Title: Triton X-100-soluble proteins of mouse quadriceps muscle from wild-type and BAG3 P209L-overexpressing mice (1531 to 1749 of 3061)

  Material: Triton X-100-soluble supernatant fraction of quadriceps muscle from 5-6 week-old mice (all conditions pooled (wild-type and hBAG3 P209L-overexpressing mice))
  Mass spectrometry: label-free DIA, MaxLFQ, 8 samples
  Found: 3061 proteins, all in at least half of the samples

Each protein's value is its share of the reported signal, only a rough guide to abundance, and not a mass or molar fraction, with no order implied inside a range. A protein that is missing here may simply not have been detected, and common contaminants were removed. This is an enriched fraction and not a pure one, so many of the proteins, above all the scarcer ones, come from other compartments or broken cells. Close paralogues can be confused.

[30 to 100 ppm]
Abcc9 (ATP-binding cassette sub-family C member 9): known location: membrane; Acacb (Acetyl-CoA carboxylase 2): known location: mitochondrion; Actr1a/Actr1b (Alpha-centractin): known location: cytoplasm and cytoskeleton; Add1 (Alpha-adducin): known location: cytoplasm and cytoskeleton; Adhfe1 (Hydroxyacid-oxoacid transhydrogenase, mitochondrial): known location: mitochondrion; Aip (AH receptor-interacting protein): known location: cytoplasm; Akap12 (A-kinase anchor protein 12): known location: cytoplasm and cytoskeleton; Alg5 (Dolichyl-phosphate beta-glucosyltransferase): known location: endoplasmic reticulum; Alyref (THO complex subunit 4): known location: nucleus and cytoplasm; Anpep (Aminopeptidase N): known location: cell membrane; Ap1b1 (AP-1 complex subunit beta-1): known location: cytoplasmic vesicle and clathrin-coated vesicle membrane; Ap2b1 (AP-2 complex subunit beta): known location: cell membrane and membrane; Apmap (Adipocyte plasma membrane-associated protein): known location: membrane; Appl1 (DCC-interacting protein 13-alpha): known location: early endosome membrane and nucleus; Arhgdib (Rho GDP-dissociation inhibitor 2): known location: cytoplasm and cytosol; Arpc1b (Actin-related protein 2/3 complex subunit 1B): known location: cytoplasm and cytoskeleton.
Atl3 (Atlastin-3): known location: endoplasmic reticulum; Atp1b3 (Sodium/potassium-transporting ATPase subunit beta-3): known location: apical cell membrane and basolateral cell membrane; Atp1b4 (Protein ATP1B4): known location: nucleus; Bag6 (Large proline-rich protein BAG6): known location: cytoplasm and cytosol; Bckdhb (2-oxoisovalerate dehydrogenase subunit beta, mitochondrial): known location: mitochondrion; Bub3 (Mitotic checkpoint protein BUB3): known location: nucleus and chromosome; Ccdc124 (Coiled-coil domain-containing protein 124): known location: cytoplasm and cytoskeleton; Cd81 (CD81 antigen): known location: cell membrane and basolateral cell membrane; Cdc37 (Hsp90 co-chaperone Cdc37): known location: cytoplasm; Clcn1 (Chloride channel protein 1): known location: cell membrane and sarcolemma; Clpb (Mitochondrial disaggregase): known location: mitochondrion; Clpp (ATP-dependent Clp protease proteolytic subunit, mitochondrial): known location: mitochondrion; Clptm1 (Putative lipid scramblase CLPTM1): known location: membrane; Cluh (Clustered mitochondria protein homolog): known location: cytoplasm and cytoplasmic granule; Coa7 (Cytochrome c oxidase assembly factor 7): known location: mitochondrion; Cobl (Protein cordon-bleu): known location: cell membrane and cytoplasm.
Col4a2 (Collagen alpha-2(IV) chain): known location: secreted and extracellular space; Copg1 (Coatomer subunit gamma-1): known location: cytoplasm and cytosol; Copz1 (Coatomer subunit zeta-1): known location: cytoplasm and Golgi; Cpne1 (Copine-1): known location: nucleus and cytoplasm; Cr1l (Complement component receptor 1-like protein): known location: membrane; Crip2 (Cysteine-rich protein 2); Csrp3 (Cysteine and glycine-rich protein 3): known location: nucleus and cytoplasm; Cul1 (Cullin-1); Cul2 (Cullin-2): known location: nucleus; Cygb (Cytoglobin): known location: cytoplasm and nucleus; D17h6s53e (Uncharacterized protein C6orf47 homolog); Dcaf6 (DDB1- and CUL4-associated factor 6): known location: nucleus; Dctn1 (Dynactin subunit 1): known location: cytoplasm and cytoskeleton; Ddah2 (Putative hydrolase DDAH2): known location: cytoplasm and mitochondrion; Ddx17 (Probable ATP-dependent RNA helicase DDX17): known location: nucleus and nucleolus; Ddx5 (Probable ATP-dependent RNA helicase DDX5): known location: nucleus and nucleolus.
Dhrs4 (Dehydrogenase/reductase SDR family member 4): known location: peroxisome; Dhrs7 (Dehydrogenase/reductase SDR family member 7): known location: endoplasmic reticulum; Dhrs7b (Dehydrogenase/reductase SDR family member 7B): known location: endoplasmic reticulum; Dhx15 (ATP-dependent RNA helicase DHX15): known location: nucleus and nucleolus; Diaph1 (Protein diaphanous homolog 1): known location: cell membrane and cell projection; Dnaja4 (DnaJ homolog subfamily A member 4): known location: membrane; Dnajb4 (DnaJ homolog subfamily B member 4): known location: cytoplasm and cell membrane; Dnm2 (Dynamin-2): known location: cytoplasm and cytoskeleton; Dpt (Dermatopontin): known location: secreted and extracellular space; Dpy30 (Protein dpy-30 homolog): known location: nucleus and Golgi; Dync1li2 (Cytoplasmic dynein 1 light intermediate chain 2): known location: cytoplasm and cytoskeleton; Eepd1 (Endonuclease/exonuclease/phosphatase family domain-containing protein 1); Efl1 (Elongation factor-like GTPase 1); Eif3d (Eukaryotic translation initiation factor 3 subunit D): known location: cytoplasm; Eif4a3 (Eukaryotic initiation factor 4A-III): known location: nucleus and cytoplasm; Emc10 (ER membrane protein complex subunit 10): known location: secreted and endoplasmic reticulum.
Emc7 (Endoplasmic reticulum membrane protein complex subunit 7): known location: endoplasmic reticulum; Entpd2 (Ectonucleoside triphosphate diphosphohydrolase 2): known location: cell membrane; Ephx2 (Bifunctional epoxide hydrolase 2): known location: cytoplasm and peroxisome; Eri3 (ERI1 exoribonuclease 3); Etf1 (Eukaryotic peptide chain release factor subunit 1): known location: cytoplasm; Ethe1 (Persulfide dioxygenase ETHE1, mitochondrial): known location: cytoplasm and nucleus; F2 (Prothrombin); Fahd1 (Oxaloacetate tautomerase FAHD1, mitochondrial): known location: mitochondrion and cytoplasm; Fam98a/Fam98b (Protein FAM98A); Fdps (Farnesyl pyrophosphate synthase): known location: cytoplasm; Fdx1 (Adrenodoxin, mitochondrial): known location: mitochondrion; Fkbp9 (Peptidyl-prolyl cis-trans isomerase FKBP9): known location: endoplasmic reticulum; Fnta (Protein farnesyltransferase/geranylgeranyltransferase type-1 subunit alpha); Fscn1 (Fascin): known location: cytoplasm and cytosol; Fsd2 (Fibronectin type III and SPRY domain-containing protein 2): known location: nucleus and sarcoplasmic reticulum; Gamt (Guanidinoacetate N-methyltransferase): known location: cell projection and microvillus.
Get4 (Golgi to ER traffic protein 4 homolog): known location: cytoplasm and cytosol; Gorasp2 (Golgi reassembly-stacking protein 2): known location: Golgi and endoplasmic reticulum; Gsk3b (Glycogen synthase kinase-3 beta): known location: cytoplasm and nucleus; H6pd (GDH/6PGL endoplasmic bifunctional protein): known location: endoplasmic reticulum; Hint3 (Adenosine 5'-monophosphoramidase HINT3): known location: cytoplasm and nucleus; Hk1 (Hexokinase-1): known location: mitochondrion and cytoplasm; Hmox2 (Heme oxygenase 2): known location: microsome membrane and endoplasmic reticulum; Hnrnpa0 (Heterogeneous nuclear ribonucleoprotein A0): known location: nucleus; Hnrnph1 (Heterogeneous nuclear ribonucleoprotein H): known location: nucleus and nucleoplasm; Hnrnpm (Heterogeneous nuclear ribonucleoprotein M): known location: nucleus; Hnrnpul2 (Heterogeneous nuclear ribonucleoprotein U-like protein 2): known location: nucleus; Hrg (Histidine-rich glycoprotein): known location: secreted; Hsd17b12 (Very-long-chain 3-oxoacyl-CoA reductase): known location: endoplasmic reticulum; Hsdl2 (Hydroxysteroid dehydrogenase-like protein 2): known location: peroxisome and mitochondrion; Hypk (Huntingtin-interacting protein K): known location: nucleus and cytoplasm; Igbp1 (Immunoglobulin-binding protein 1): known location: cytoplasm.
Igkc (Immunoglobulin kappa constant); Inppl1 (Phosphatidylinositol 3,4,5-trisphosphate 5-phosphatase 2): known location: cytoplasm and cytosol; Isoc1 (Isochorismatase domain-containing protein 1); Itih1 (Inter-alpha-trypsin inhibitor heavy chain H1): known location: secreted; Kcnj11 (ATP-sensitive inward rectifier potassium channel 11): known location: membrane; Khdrbs1 (KH domain-containing, RNA-binding, signal transduction-associated protein 1): known location: nucleus and cytoplasm; Lamtor1 (Ragulator complex protein LAMTOR1): known location: lysosome and late endosome membrane; Lancl2 (LanC-like protein 2): known location: nucleus and cytoplasm; Lclat1 (Lysocardiolipin acyltransferase 1): known location: endoplasmic reticulum; Lgalsl (Galectin-related protein); Lin7c (Protein lin-7 homolog C): known location: cell membrane and basolateral cell membrane; Ly6c1 (Lymphocyte antigen 6C1): known location: cell membrane; Lyrm7 (Complex III assembly factor LYRM7): known location: mitochondrion; Man2a2 (Alpha-mannosidase 2x): known location: Golgi; Maoa (Amine oxidase [flavin-containing] A): known location: mitochondrion; Mbp (Myelin basic protein): known location: myelin membrane and cytoplasm.
Mesd (LRP chaperone MESD): known location: endoplasmic reticulum; Mff (Mitochondrial fission factor): known location: mitochondrion and peroxisome; Mrpl39 (Large ribosomal subunit protein mL39): known location: mitochondrion; Mrps30 (Large ribosomal subunit protein mL65): known location: mitochondrion; Mtm1 (Myotubularin): known location: cytoplasm and cell membrane; Mtres1 (Mitochondrial transcription rescue factor 1): known location: mitochondrion; Mycbp (c-Myc-binding protein): known location: cytoplasm and nucleus; Myoc (Myocilin): known location: secreted and Golgi; Myof (Myoferlin): known location: cell membrane and nucleus; Naa15 (N-alpha-acetyltransferase 15, NatA auxiliary subunit): known location: cytoplasm and nucleus; Nae1 (NEDD8-activating enzyme E1 regulatory subunit): known location: cell membrane; Nans (N-acetylneuraminate-9-phosphate synthase): known location: cytoplasm; Naxd (ATP-dependent (S)-NAD(P)H-hydrate dehydratase): known location: mitochondrion; Ncln (BOS complex subunit NCLN): known location: endoplasmic reticulum; Nenf (Neudesin): known location: secreted and extracellular space; Nmt1 (Glycylpeptide N-tetradecanoyltransferase 1): known location: cytoplasm and cytosol.
Npepl1 (Probable aminopeptidase NPEPL1); Nrdc (Nardilysin): known location: mitochondrion and cell projection; Nsf (Vesicle-fusing ATPase): known location: cytoplasm; Nt5c (5'(3')-deoxyribonucleotidase, cytosolic type): known location: cytoplasm; Nudt16 (U8 snoRNA-decapping enzyme): known location: nucleus and nucleolus; Nudt2 (Bis(5'-nucleosyl)-tetraphosphatase [asymmetrical]); Osbpl1a (Oxysterol-binding protein-related protein 1): known location: late endosome; Oxsm (3-oxoacyl-[acyl-carrier-protein] synthase, mitochondrial): known location: mitochondrion; P4ha1 (Prolyl 4-hydroxylase subunit alpha-1): known location: endoplasmic reticulum; Palld (Palladin): known location: cytoplasm and cytoskeleton; Pam16 (Mitochondrial import inner membrane translocase subunit TIM16): known location: mitochondrion; Pank4 (4'-phosphopantetheine phosphatase): known location: cytoplasm; Pcnp (PEST proteolytic signal-containing nuclear protein): known location: nucleus; Pcyt1a (Choline-phosphate cytidylyltransferase A): known location: cytoplasm and cytosol; Pdk1 ([Pyruvate dehydrogenase (acetyl-transferring)] kinase isozyme 1, mitochondrial): known location: mitochondrion; Pfdn6 (Prefoldin subunit 6).
Phospho1 (Phosphoethanolamine/phosphocholine phosphatase): known location: extracellular vesicle; Pigs (GPI-anchor transamidase component PIGS): known location: endoplasmic reticulum; Pin1 (Peptidyl-prolyl cis-trans isomerase NIMA-interacting 1): known location: nucleus and cytoplasm; Pin4 (Peptidyl-prolyl cis-trans isomerase NIMA-interacting 4): known location: nucleus and nucleolus; Pmpcb (Mitochondrial-processing peptidase subunit beta): known location: mitochondrion; Podxl (Podocalyxin): known location: apical cell membrane and cell projection; Ppif (Peptidyl-prolyl cis-trans isomerase F, mitochondrial): known location: mitochondrion; Ppil1 (Peptidyl-prolyl cis-trans isomerase-like 1): known location: nucleus; Ppp1r2 (Protein phosphatase inhibitor 2); Ppp5c (Serine/threonine-protein phosphatase 5): known location: nucleus and cytoplasm; Pptc7 (Protein phosphatase PTC7 homolog): known location: mitochondrion; Prkcq (Protein kinase C theta type): known location: cytoplasm and cell membrane; Ptbp1 (Polypyrimidine tract-binding protein 1): known location: nucleus; Ptges3l (Putative protein PTGES3L); Ptgr3 (Prostaglandin reductase-3): known location: peroxisome; Pxn (Paxillin): known location: cytoplasm and cytoskeleton.
Rab3a (Ras-related protein Rab-3A): known location: cytoplasm and cytosol; Rabggta (Geranylgeranyl transferase type-2 subunit alpha); Rbbp9 (Serine hydrolase RBBP9); Rcn3 (Reticulocalbin-3): known location: endoplasmic reticulum; Rdh14 (Retinol dehydrogenase 14); Rer1 (Protein RER1): known location: Golgi; Rraga (Ras-related GTP-binding protein A): known location: cytoplasm and nucleus; Rrbp1 (Ribosome-binding protein 1): known location: endoplasmic reticulum; Rtn3 (Reticulon-3): known location: endoplasmic reticulum and Golgi; Sarnp (SAP domain-containing ribonucleoprotein): known location: nucleus; Sbk2 (Serine/threonine-protein kinase SBK2); Scn1b (Sodium channel regulatory subunit beta-1): known location: cell membrane and perikaryon; Scrn2 (Secernin-2); Sec11a (Signal peptidase complex catalytic subunit SEC11A): known location: endoplasmic reticulum; Sec24c (Sec24-related gene family, member C (S. cerevisiae)); Sec61a1 (Protein transport protein Sec61 subunit alpha isoform 1): known location: endoplasmic reticulum.
Sec61a2 (Protein transport protein Sec61 subunit alpha isoform 2): known location: endoplasmic reticulum; Septin11 (Septin-11): known location: cytoplasm and cytoskeleton; Slc12a2 (Solute carrier family 12 member 2): known location: basolateral cell membrane; Slc16a1 (Monocarboxylate transporter 1): known location: cell membrane and basolateral cell membrane; Slc25a24 (Mitochondrial adenyl nucleotide antiporter SLC25A24): known location: mitochondrion; Smtn (Smoothelin): known location: cytoplasm and cytoskeleton; Smtnl1 (Smoothelin-like protein 1): known location: cytoplasm and myofibril; Smyd2 (N-lysine methyltransferase SMYD2): known location: cytoplasm and cytosol; Snx5 (Sorting nexin-5): known location: endosome and early endosome; Spag7 (Sperm-associated antigen 7): known location: nucleus; Spag9 (C-Jun-amino-terminal kinase-interacting protein 4): known location: cytoplasm and perinuclear region; Spcs2 (Signal peptidase complex subunit 2): known location: endoplasmic reticulum; Sqor (Sulfide:quinone oxidoreductase, mitochondrial): known location: mitochondrion; Srp68 (Signal recognition particle subunit SRP68): known location: cytoplasm and nucleus; Stoml2 (Stomatin-like protein 2, mitochondrial): known location: cell membrane and mitochondrion; Strn3 (Striatin-3): known location: cytoplasm and membrane.
Stx4 (Syntaxin-4): known location: cell membrane and cell projection; Stxbp3 (Syntaxin-binding protein 3): known location: cytoplasm and cytosol; Tceal5 (Transcription elongation factor A protein-like 5): known location: nucleus; Tgfbi (Transforming growth factor-beta-induced protein ig-h3): known location: secreted and extracellular space; Tiprl (TIP41-like protein): known location: cytoplasm; Tm9sf3 (Transmembrane 9 superfamily member 3): known location: membrane; Tmem143 (Transmembrane protein 143): known location: membrane; Tom1 (Target of Myb1 membrane trafficking protein): known location: cytoplasm and endosome membrane; Tom1l2 (TOM1-like protein 2); Tor1aip1 (Torsin-1A-interacting protein 1): known location: nucleus; Tpm3-rs7 (Tropomyosin 3, related sequence 7); Trim54 (Tripartite motif-containing protein 54): known location: cytoplasm and cytoskeleton; Ttll12 (Tubulin--tyrosine ligase-like protein 12): known location: cytoplasm and midbody; Txn2 (Thioredoxin, mitochondrial): known location: mitochondrion; Uba3 (NEDD8-activating enzyme E1 catalytic subunit); Ube2g1 (Ubiquitin-conjugating enzyme E2 G1).
Ube4a (Ubiquitin conjugation factor E4 A): known location: cytoplasm; Ubqln1 (Ubiquilin-1): known location: nucleus and cytoplasm; Uchl1 (Ubiquitin carboxyl-terminal hydrolase isozyme L1): known location: cytoplasm and endoplasmic reticulum; Ucp3 (Putative mitochondrial transporter UCP3): known location: mitochondrion; Ufd1 (Ubiquitin recognition factor in ER-associated degradation protein 1): known location: nucleus and cytoplasm; Usp47 (Ubiquitin carboxyl-terminal hydrolase 47): known location: cytoplasm; Vkorc1l1 (Vitamin K epoxide reductase complex subunit 1-like protein 1): known location: endoplasmic reticulum; Vps4a (Vacuolar protein sorting-associated protein 4A): known location: late endosome membrane and midbody; Wbp2 (WW domain-binding protein 2): known location: cytoplasm and nucleus; Xpo1 (Exportin-1): known location: cytoplasm and nucleus; Ykt6 (Synaptobrevin homolog YKT6): known location: cytoplasm and cytosol.